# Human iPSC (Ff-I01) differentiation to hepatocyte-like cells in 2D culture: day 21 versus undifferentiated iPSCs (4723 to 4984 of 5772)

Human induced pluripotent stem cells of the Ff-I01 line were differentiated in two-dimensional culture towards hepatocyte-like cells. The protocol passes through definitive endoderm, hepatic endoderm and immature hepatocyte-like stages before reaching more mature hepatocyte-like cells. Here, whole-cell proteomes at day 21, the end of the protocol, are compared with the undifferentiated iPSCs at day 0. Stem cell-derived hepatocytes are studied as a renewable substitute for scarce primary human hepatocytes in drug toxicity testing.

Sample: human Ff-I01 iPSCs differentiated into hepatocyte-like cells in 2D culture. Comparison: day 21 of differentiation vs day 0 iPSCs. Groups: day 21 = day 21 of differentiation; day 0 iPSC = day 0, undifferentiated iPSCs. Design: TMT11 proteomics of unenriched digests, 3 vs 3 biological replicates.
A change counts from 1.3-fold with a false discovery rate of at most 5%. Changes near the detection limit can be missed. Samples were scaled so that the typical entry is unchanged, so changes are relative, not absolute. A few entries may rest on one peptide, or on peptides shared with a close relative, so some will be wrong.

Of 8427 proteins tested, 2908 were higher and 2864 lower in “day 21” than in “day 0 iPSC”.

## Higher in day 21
• ME2 – NAD-dependent malic enzyme, mitochondrial | 2×
• ZFYVE16 – Zinc finger FYVE domain-containing protein 16 | 2×
• CAMLG – Guided entry of tail-anchored proteins factor CAMLG | 2×
• UQCRC2 – Cytochrome b-c1 complex subunit 2, mitochondrial | 2×
• PNPLA2 – Patatin-like phospholipase domain-containing protein 2 | 2×
• ITCH – E3 ubiquitin-protein ligase Itchy homolog | 2×
• RAB11B – Ras-related protein Rab-11B | 2×
• CUL7 – Cullin-7 | 2×
• PI4K2A – Phosphatidylinositol 4-kinase type 2-alpha | 2×
• EXOC8 – Exocyst complex component 8 | 2×
• ZDHHC3 – Palmitoyltransferase | 2×
• CDC42EP4 – Cdc42 effector protein 4 | 2×
• CUX1 – Protein CASP | 2×
• AFF4 – AF4/FMR2 family member 4 | 2×
• PPOX – Protoporphyrinogen oxidase | 2×
• KLF8 – Krueppel-like factor 8 | 2×
• ARPC5 – Actin-related protein 2/3 complex subunit 5 | 2×
• NDUFAF6 – NADH dehydrogenase (ubiquinone) complex I, assembly factor 6 | 2×
• PHB2 – Prohibitin-2 | 2×
• CLIP1 – CAP-Gly domain-containing linker protein 1 | 2×
• PTPN1 – Tyrosine-protein phosphatase non-receptor type 1 | 2×
• MRPL48 – 39S ribosomal protein L48, mitochondrial | 1.9×
• RHOT2 – Mitochondrial Rho GTPase 2 | 1.9×
• DAAM1 – Disheveled-associated activator of morphogenesis 1 | 1.9×
• GPD2 – Glycerol-3-phosphate dehydrogenase, mitochondrial | 1.9×
• VDAC3 – Voltage-dependent anion-selective channel protein 3 | 1.9×
• RINT1 – RAD50-interacting protein 1 | 1.9×
• PLEKHA5 – Pleckstrin homology domain-containing family A member 5 | 1.9×
• NPR2 – Atrial natriuretic peptide receptor 2 | 1.9×
• CNKSR3 – Connector enhancer of kinase suppressor of ras 3 | 1.9×
• GPD1L – Glycerol-3-phosphate dehydrogenase 1-like protein | 1.9×
• VPS26A – Vacuolar protein sorting-associated protein 26A | 1.9×
• UEVLD – Ubiquitin-conjugating enzyme E2 variant 3 | 1.9×
• MRPS15 – Small ribosomal subunit protein uS15m | 1.9×
• RAB11A – Ras-related protein Rab-11A | 1.9×
• TIMM10 – Mitochondrial import inner membrane translocase subunit Tim10 | 1.9×
• HEATR5B – HEAT repeat-containing protein 5B | 1.9×
• CRTAP – Cartilage-associated protein | 1.9×
• DNMBP – Dynamin-binding protein | 1.9×
• ALPK3 – Alpha-protein kinase 3 | 1.9×
• PLXNA1 – Plexin-A1 | 1.9×
• TDG – G/T mismatch-specific thymine DNA glycosylase | 1.9×
• ARPC2 – Actin-related protein 2/3 complex subunit 2 | 1.9×
• MICAL3 – [F-actin]-monooxygenase MICAL3 | 1.9×
• MRPS25 – Small ribosomal subunit protein mS25 | 1.9×
• STK25 – Serine/threonine-protein kinase 25 | 1.9×
• TFRC – Transferrin receptor protein 1 | 1.9×
• ARMC5 – Armadillo repeat-containing protein 5 | 1.9×
• PIGK – GPI-anchor transamidase | 1.9×
• VPS13D – Intermembrane lipid transfer protein VPS13D | 1.9×
• BLOC1S6 – Biogenesis of lysosome-related organelles complex 1 subunit 6 | 1.9×
• MCCC2 – Methylcrotonoyl-CoA carboxylase beta chain, mitochondrial | 1.9×
• ADD3 – Gamma-adducin | 1.9×
• EXT2 – Exostosin-2 | 1.9×
• HMGCR – 3-hydroxy-3-methylglutaryl-coenzyme A reductase | 1.9×
• MRPL27 – 39S ribosomal protein L27, mitochondrial | 1.9×
• MRPL46 – Large ribosomal subunit protein mL46 | 1.9×
• MAPK3 – Mitogen-activated protein kinase 3 | 1.9×
• ACAN – Aggrecan core protein | 1.9×
• COG5 – Conserved oligomeric Golgi complex subunit 5 | 1.9×
• ATP13A3 – Polyamine-transporting ATPase 13A3 | 1.9×
• ATP5F1D – ATP synthase F(1) complex subunit delta, mitochondrial | 1.9×
• H3F3B – Histone H3 | 1.9×
• RAC1 – Ras-related C3 botulinum toxin substrate 1 | 1.9×
• SLCO2A1 – Solute carrier organic anion transporter family member 2A1 | 1.9×
• FARP1 – FERM, RhoGEF and pleckstrin domain-containing protein 1 | 1.9×
• MYO9A – Unconventional myosin-IXa | 1.9×
• CD47 – Leukocyte surface antigen CD47 | 1.9×
• CACNB3 – Voltage-dependent L-type calcium channel subunit beta-3 | 1.9×
• RPS6KA4 – Ribosomal protein S6 kinase | 1.9×
• TMEM11 – Transmembrane protein 11, mitochondrial | 1.9×
• MACROD1 – ADP-ribose glycohydrolase MACROD1 | 1.9×
• SDF4 – 45 kDa calcium-binding protein | 1.9×
• ANOS1 – Anosmin-1 | 1.9×
• FECH – Ferrochelatase, mitochondrial | 1.9×
• B3GNT2 – N-acetyllactosaminide beta-1,3-N-acetylglucosaminyltransferase 2 | 1.9×
• GNAI3 – Guanine nucleotide-binding protein G(i) subunit alpha-3 | 1.9×
• LAMTOR3 – Ragulator complex protein LAMTOR3 | 1.9×
• COG6 – Conserved oligomeric Golgi complex subunit 6 | 1.9×
• CALCOCO2 – Calcium-binding and coiled-coil domain-containing protein 2 | 1.9×
• MPDZ – Multiple PDZ domain protein | 1.9×
• NAT14 – Probable N-acetyltransferase 14 | 1.9×
• CASKIN2 – Caskin-2 | 1.9×
• hCG_1984214 – 28S ribosomal protein S17, mitochondrial | 1.9×
• BLOC1S2 – Biogenesis of lysosome-related organelles complex 1 subunit 2 | 1.9×
• NMT2 – Glycylpeptide N-tetradecanoyltransferase 2 | 1.9×
• NFKB2 – Nuclear factor NF-kappa-B p100 subunit | 1.9×
• PTDSS2 – Phosphatidylserine synthase 2 | 1.9×
• MYO5C – Unconventional myosin-Vc | 1.9×
• MRPL40 – 39S ribosomal protein L40, mitochondrial | 1.9×
• NSF – Vesicle-fusing ATPase | 1.9×
• FASTKD5 – FAST kinase domain-containing protein 5, mitochondrial | 1.9×
• ACO1 – Cytoplasmic aconitate hydratase | 1.9×
• FKBP15 – FK506-binding protein 15 | 1.9×
• ANXA6 – Annexin A6 | 1.9×
• OGDH – 2-oxoglutarate dehydrogenase complex component E1 | 1.9×
• GTPBP6 – Putative GTP-binding protein 6 | 1.9×
• SH3KBP1 – SH3 domain-containing kinase-binding protein 1 | 1.9×
• LRRC3 – Leucine-rich repeat-containing protein 3 | 1.9×
• VPS13C – Intermembrane lipid transfer protein VPS13C | 1.9×
• CPT2 – Carnitine O-palmitoyltransferase 2, mitochondrial | 1.9×
• SFXN2 – Sideroflexin-2 | 1.9×
• TIMM13 – Mitochondrial import inner membrane translocase subunit Tim13 | 1.9×
• PPA2 – Inorganic pyrophosphatase 2, mitochondrial | 1.9×
• FHIP2A – FHF complex subunit HOOK interacting protein 2A | 1.9×
• PRDX1 – Peroxiredoxin-1 | 1.9×
• CNPY4 – Protein canopy homolog 4 | 1.9×
• HDAC6 – Histone deacetylase 6 | 1.9×
• AMOTL1 – Angiomotin-like protein 1 | 1.9×
• ARPC5L – Actin-related protein 2/3 complex subunit 5-like protein | 1.9×
• TMEM230 – Transmembrane protein 230 | 1.9×
• TRIM14 – Tripartite motif-containing protein 14 | 1.9×
• VPS29 – Vacuolar protein sorting-associated protein 29 | 1.8×
• CLYBL – Citramalyl-CoA lyase, mitochondrial | 1.8×
• BLOC1S4 – Biogenesis of lysosome-related organelles complex 1 subunit 4 | 1.8×
• CDK5RAP2 – CDK5 regulatory subunit-associated protein 2 | 1.8×
• NDUFA2 – NADH dehydrogenase [ubiquinone] 1 alpha subcomplex subunit 2 | 1.8×
• HYCC1 – Hyccin | 1.8×
• SRXN1 – Sulfiredoxin-1 | 1.8×
• TMEM94 – Transmembrane protein 94 | 1.8×
• APLP2 – Amyloid beta precursor like protein 2 | 1.8×
• PGS1 – CDP-diacylglycerol--glycerol-3-phosphate 3-phosphatidyltransferase, mitochondrial | 1.8×
• RPL36AL – Ribosomal protein eL42-like | 1.8×
• TMEM106B – Transmembrane protein 106B | 1.8×
• STUB1 – E3 ubiquitin-protein ligase CHIP | 1.8×
• COMMD5 – COMM domain-containing protein 5 | 1.8×
• GOLIM4 – Golgi integral membrane protein 4 | 1.8×
• NODAL – Nodal homolog | 1.8×
• TESK2 – Dual specificity testis-specific protein kinase 2 | 1.8×
• USP46 – Ubiquitin carboxyl-terminal hydrolase 46 | 1.8×
• CCDC174 – Coiled-coil domain-containing protein 174 | 1.8×

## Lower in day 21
• KHDRBS3 – KH domain-containing, RNA-binding, signal transduction-associated protein 3 | 1.7×
• RAB5B – Ras-related protein Rab-5B | 1.7×
• EEF2 – Elongation factor 2 | 1.7×
• EPHA1 – Ephrin type-A receptor 1 | 1.7×
• ACTN4 | 1.7×
• UBR4 – E3 ubiquitin-protein ligase UBR4 | 1.7×
• SRRT – Serrate RNA effector molecule homolog | 1.7×
• PPM1A – Protein phosphatase 1A | 1.7×
• MED27 – Mediator of RNA polymerase II transcription subunit 27 | 1.7×
• MSN – Moesin | 1.7×
• TMA7 – Translation machinery-associated protein 7 | 1.7×
• SF3A1 – Splicing factor 3A subunit 1 | 1.7×
• POLR2A – DNA-directed RNA polymerase II subunit RPB1 | 1.7×
• VEZF1 – Vascular endothelial zinc finger 1 | 1.7×
• NGLY1 – Peptide-N(4)-(N-acetyl-beta-glucosaminyl)asparagine amidase | 1.7×
• URB2 – Unhealthy ribosome biogenesis protein 2 homolog | 1.7×
• NEDD8-MDP1 – Magnesium-dependent phosphatase 1 | 1.7×
• DDX31 – Probable ATP-dependent RNA helicase DDX31 | 1.7×
• MAX – Protein max | 1.7×
• SHC1 – SHC-transforming protein 1 | 1.7×
• MAK16 – Protein MAK16 homolog | 1.7×
• DAZAP1 – DAZ-associated protein 1 | 1.7×
• LIG3 – DNA ligase 3 | 1.7×
• SARNP – SAP domain-containing ribonucleoprotein | 1.7×
• UAP1 – UDP-N-acetylhexosamine pyrophosphorylase | 1.7×
• IST1 – IST1 homolog | 1.7×
• C1orf52 – UPF0690 protein C1orf52 | 1.7×
• CNOT11 – CCR4-NOT transcription complex subunit 11 | 1.7×
• NCOA3 – Nuclear receptor coactivator 3 | 1.7×
• FLAD1 – FAD synthase | 1.7×
• NMD3 – 60S ribosomal export protein NMD3 | 1.7×
• UBQLN2 – Ubiquilin-2 | 1.7×
• PELO – Protein pelota homolog | 1.7×
• CENPI – Centromere protein I | 1.7×
• RO60 – RNA-binding protein RO60 | 1.7×
• ZNF207 – BUB3-interacting and GLEBS motif-containing protein ZNF207 | 1.7×
• POLR1A – DNA-directed RNA polymerase I subunit RPA1 | 1.7×
• NXT2 – NTF2-related export protein 2 | 1.7×
• RABGAP1 – Rab GTPase-activating protein 1 | 1.7×
• PPP1R8 – Nuclear inhibitor of protein phosphatase 1 | 1.7×
• RANBP9 – Ran-binding protein 9 | 1.7×
• CUTA – Protein CutA | 1.7×
• RRP1 – Ribosomal RNA processing protein 1 homolog A | 1.7×
• MLLT10 – Protein AF-10 | 1.7×
• RBBP5 – Retinoblastoma-binding protein 5 | 1.7×
• YLPM1 – YLP motif-containing protein 1 | 1.7×
• YWHAH – 14-3-3 protein eta | 1.7×
• SNRPD2 – Small nuclear ribonucleoprotein Sm D2 | 1.7×
• PUS3 – tRNA pseudouridine(38/39) synthase | 1.7×
• GLE1 – mRNA export factor GLE1 | 1.7×
• BRK1 – Protein BRICK1 | 1.7×
• KANSL1 – KAT8 regulatory NSL complex subunit 1 | 1.7×
• CCNL2 – Cyclin-L2 | 1.7×
• PUM2 – Pumilio homolog 2 | 1.7×
• PQBP1 – Polyglutamine-binding protein 1 | 1.7×
• SF3B4 – Splicing factor 3B subunit 4 | 1.7×
• NOM1 – Nucleolar MIF4G domain-containing protein 1 | 1.7×
• WDR59 – GATOR2 complex protein WDR59 | 1.7×
• GCFC2 – Intron Large complex component GCFC2 | 1.7×
• NTAQ1 – Protein N-terminal glutamine amidohydrolase | 1.7×
• SRSF1 – Serine/arginine-rich splicing factor 1 | 1.7×
• RPL38 – Large ribosomal subunit protein eL38 | 1.7×
• WIZ – Protein Wiz | 1.7×
• NSUN5 – 28S rRNA (cytosine-C(5))-methyltransferase | 1.7×
• MDH1 – Malate dehydrogenase, cytoplasmic | 1.7×
• VWA9 – von Willebrand factor A domain-containing protein 9 | 1.7×
• USF1 – Upstream stimulatory factor 1 | 1.7×
• C3orf17 – Uncharacterized protein C3orf17 | 1.7×
• GTF2B – Transcription initiation factor IIB | 1.7×
• ARNT – Aryl hydrocarbon receptor nuclear translocator | 1.7×
• ACTR1A – Alpha-centractin | 1.7×
• ARPIN – Arpin | 1.7×
• DDHD2 – Triacylglycerol hydrolase DDHD2 | 1.7×
• KLC1 – Kinesin light chain 1 | 1.7×
• ODF2 – Outer dense fiber protein 2 | 1.7×
• COQ8B – Atypical kinase COQ8B, mitochondrial | 1.7×
• GID8 – Glucose-induced degradation protein 8 homolog | 1.7×
• KIF3A – Kinesin-like protein | 1.7×
• PNMA1 – Paraneoplastic antigen Ma1 | 1.7×
• EXOSC10 – Exosome complex component 10 | 1.7×
• RIOX2 – Ribosomal oxygenase 2 | 1.7×
• HIF1AN – Hypoxia-inducible factor 1-alpha inhibitor | 1.7×
• CTBP1 – C-terminal-binding protein 1 | 1.7×
• PSMD8 – 26S proteasome non-ATPase regulatory subunit 8 | 1.7×
• RCL1 – RNA 3'-terminal phosphate cyclase-like protein | 1.7×
• CLASP1 – CLIP-associating protein 1 | 1.7×
• CCDC137 – Coiled-coil domain-containing protein 137 | 1.7×
• MTFMT – Methionyl-tRNA formyltransferase, mitochondrial | 1.7×
• FKBP1A – Peptidyl-prolyl cis-trans isomerase FKBP1A | 1.7×
• SESN3 – Sestrin-3 | 1.7×
• URI1 – Unconventional prefoldin RPB5 interactor 1 | 1.7×
• NXN – Nucleoredoxin | 1.7×
• NUP214 – Nuclear pore complex protein Nup214 | 1.7×
• SLC5A6 – Sodium-dependent multivitamin transporter | 1.7×
• MAEA – Macrophage erythroblast attacher | 1.7×
• PBRM1 – Protein polybromo-1 | 1.7×
• PDCD11 – Protein RRP5 homolog | 1.7×
• NUP54 – Nucleoporin p54 | 1.7×
• ADAMTS19 – A disintegrin and metalloproteinase with thrombospondin motifs 19 | 1.7×
• INTS3 – Integrator complex subunit 3 | 1.7×
• SRSF9 – Serine/arginine-rich splicing factor 9 | 1.7×
• CHD4 – Chromodomain-helicase-DNA-binding protein 4 | 1.7×
• TECPR2 – Tectonin beta-propeller repeat-containing protein 2 | 1.7×
• PFN1 – Profilin-1 | 1.7×
• WASF3 – Actin-binding protein WASF3 | 1.7×
• VWA5A – von Willebrand factor A domain-containing protein 5A | 1.7×
• CFL1 – Cofilin-1 | 1.7×
• SMG9 – Nonsense-mediated mRNA decay factor SMG9 | 1.7×
• DDAH2 – Putative hydrolase DDAH2 | 1.7×
• TRPT1 – tRNA 2'-phosphotransferase 1 | 1.7×
• CALCOCO1 – Calcium-binding and coiled-coil domain-containing protein 1 | 1.7×
• ARGLU1 – Arginine and glutamate-rich protein 1 | 1.7×
• POP1 – Ribonucleases P/MRP protein subunit POP1 | 1.7×
• POLR2K – DNA-directed RNA polymerases I, II, and III subunit RPABC4 | 1.7×
• ZNF770 – Zinc finger protein 770 | 1.7×
• TRMT61A – tRNA (adenine(58)-N(1))-methyltransferase catalytic subunit TRMT61A | 1.6×
• LRSAM1 – E3 ubiquitin-protein ligase LRSAM1 | 1.6×
• MED16 – Mediator of RNA polymerase II transcription subunit 16 | 1.6×
• TRAPPC12 – Trafficking protein particle complex subunit 12 | 1.6×
• PSMB6 – Proteasome subunit beta type-6 | 1.6×
• HOMEZ – Homeobox and leucine zipper protein Homez | 1.6×
• GNPDA1 – Glucosamine-6-phosphate deaminase 1 | 1.6×
• VARS – Valine--tRNA ligase | 1.6×
• NIPBL – Nipped-B-like protein | 1.6×
• RSRC1 – Serine/Arginine-related protein 53 | 1.6×
• MSI1 – RNA-binding protein Musashi homolog 1 | 1.6×
• GMDS – GDP-mannose 4,6 dehydratase | 1.6×
• EDC3 – Enhancer of mRNA-decapping protein 3 | 1.6×
• WDR18 – WD repeat-containing protein 18 | 1.6×
• TTC9C – Tetratricopeptide repeat protein 9C | 1.6×
• ZNF292 – Zinc finger protein 292 | 1.6×